Polar metabolites in blood plasma of adults with chronic kidney disease (MDRD study), early-eluting positive-mode LC-MS

Plasma came from adults enrolled in the Modification of Diet in Renal Disease (MDRD) study, a trial in people with chronic kidney disease whose glomerular filtration rate was measured directly. The samples were profiled on an untargeted platform, and this list covers hydrophilic compounds separated by reversed-phase chromatography and detected in positive ion mode. Small molecules that the kidney normally clears tend to build up in blood as filtration declines.

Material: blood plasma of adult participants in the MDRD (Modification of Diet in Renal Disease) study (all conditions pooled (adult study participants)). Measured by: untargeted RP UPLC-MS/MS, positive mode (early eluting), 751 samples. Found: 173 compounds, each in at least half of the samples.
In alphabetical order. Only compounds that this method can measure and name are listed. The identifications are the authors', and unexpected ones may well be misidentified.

1-Methyladenosine; 1-Methylimidazoleacetic acid; 1-Methylinosine; 1-Methylnicotinamide; 1-Methyluric acid; 1-Pyrroline-5-carboxylic acid; 2-Aminobutyric acid; 2-Aminoheptanoic acid; 2-Methylbutyrylglycine; 2-Piperidinone; 3-Aminoisobutyric acid; 3-Hydroxybutyrylcarnitine; 3-Methoxytyrosine; 3-Methylglutarylcarnitine; 3-Ureidopropionic acid; 4-Acetamidobutanoic acid; 4-Guanidinobutanoic acid; 5'-Methylthioadenosine; 5-Hydroxyindoleacetic acid; 5-Hydroxylysine; 7-Methylguanine; 7-Methylxanthine; Adenine; Adenosine; ADMA or SDMA; Alanine; Alliin; Anthranilic acid; Arginine; Argininosuccinic acid.
Asparagine; Aspartic acid; Benzoylcarnitine (tentative); beta-Alanine; Betaine; C-Glycosyltryptophan; Caffeine; CAR 2:0; CAR 3:0; CAR 3:0;DC; CAR 4:0; CAR 5:0; CAR 5:1; CAR 6:0; CAR 6:0;DC; CAR 8:0;DC; Carnitine; Choline; Citrulline; Cotinine; Creatine; Creatinine; Cystathionine; Cysteine; Cysteinesulfinic acid; Cysteinylglycine; Cysteinylglycine disulfide; Cystine; Deoxycarnitine; Dimethyl sulfone.
Dimethylglycine; Ectoine; Ergothioneine; gamma-Glutamyl-2-aminobutyric acid; gamma-Glutamyl-epsilon-lysine; gamma-Glutamylalanine; gamma-Glutamylglutamic acid; gamma-Glutamylglutamine; gamma-Glutamylglycine; gamma-Glutamylhistidine; gamma-Glutamylisoleucine (tentative); gamma-Glutamylleucine; gamma-Glutamylmethionine; gamma-Glutamylphenylalanine; gamma-Glutamylthreonine (tentative); gamma-Glutamyltyrosine; gamma-Glutamylvaline; Glutamic acid; Glutamine; Glutarylcarnitine; Glycerol 3-phosphate; Glycerophosphocholine; Glycerophosphoethanolamine; Glycerophosphoinositol (tentative); Glycine; Glycylvaline; Guanidinosuccinic acid; Guanidoacetic acid; Homoarginine; Homocitrulline.
Homostachydrine (tentative); Hypotaurine; Imidazoleacetic acid; Imidazolelactic acid; Imidazolepropionic acid; Indoleacetic acid; Indolelactic acid; Indolepropionic acid; Isobutyrylcarnitine; Isoleucine; Isovalerylcarnitine; Kynurenine; Leucine; Leucylglutamine (tentative); Leucylglycine; Lysine; Methionine; Methionine sulfone; Methionine sulfoxide; Methyl indole-3-acetate; Methylguanidine; Methylmalonylcarnitine; Methylsuccinoylcarnitine; N-Acetyl-1-methylhistidine (tentative); N-Acetylarginine; N-Acetylasparagine; N-Acetylcadaverine; N-Acetylcarnosine; N-Acetylglucosamine or N-Acetylgalactosamine; N-Acetylglutamine.
N-Acetylmethionine sulfoxide; N-Acetylneuraminic acid; N-Acetylproline; N-Acetylputrescine; N-Acetylserine; N-alpha-Acetylornithine; N-Methylpipecolic acid; N-Methylproline; N2,N2-Dimethylguanosine; N4-Acetylcytidine; N6,N6,N6-Trimethyllysine; N6-Carboxymethyllysine; N6-Methyladenosine; Nicotinamide; Ornithine; Oxindole; Paraxanthine; Phenylacetylcarnitine; Phenylacetylglutamic acid; Phenylacetylglutamine; Phenylalanine; Phosphocholine; Picolinic acid; Pimelylcarnitine or Methyladipoylcarnitine; Pipecolic acid; Pro-Hyp-Pro; Proline; Prolylglycine; Pyridoxal; Pyroglutamine (tentative).
S-Allylcysteine; S-Methylmethionine; S-Sulfocysteine; Serine; Serotonin; Stachydrine; Succinic acid; Succinylcarnitine; Theanine; Theobromine; Theophylline; Thioproline; Threonine; trans-4-Hydroxyproline; Trigonelline; Trimethylamine N-oxide; Tryptophan; Tryptophan betaine; Tyrosine; Urea; Urocanic acid; Valine; Valylglutamine.

The list includes several classic uremic retention solutes, such as guanidinosuccinic acid, methylguanidine, trimethylamine N-oxide, N6-carboxymethyllysine and ADMA or SDMA, alongside creatinine and urea. Dietary and lifestyle compounds such as caffeine and its metabolites, cotinine, and garlic-derived alliin and S-allylcysteine are also detected, as expected in free-living people. The list is unranked, so it shows what was detected rather than what is most abundant.